## Bos taurus SLC12A2 – Solute carrier family 12 member 2 [F1MS08]

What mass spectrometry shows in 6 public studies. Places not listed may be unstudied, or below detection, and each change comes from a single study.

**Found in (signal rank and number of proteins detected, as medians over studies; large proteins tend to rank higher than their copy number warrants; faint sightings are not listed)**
  MDBK cells — rank 350 of 3100 (1 study)
  MDBK cells (Bos taurus with Caprine alphaherpesvirus 1) — rank 370 of 3100 (1 study)
  granulosa cells — rank 1000 of 4100 (1 study)
  arcuate nucleus — rank 1300 of 4300 (1 study)
  submandibular gland — rank 1500 of 3100 (1 study)
  myoblasts — rank 2700 of 4800 (1 study)

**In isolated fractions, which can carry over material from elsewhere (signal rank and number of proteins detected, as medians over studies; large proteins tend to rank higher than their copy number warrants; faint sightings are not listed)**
  rod outer segments, membranes — rank 690 of 2900 (1 study)

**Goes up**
  primary bovine myoblast lines derived from skeletal muscle and expanded in culture; conventional differentiation medium vs undifferentiated myoblasts in myoblast medium: 1.8× (n=2)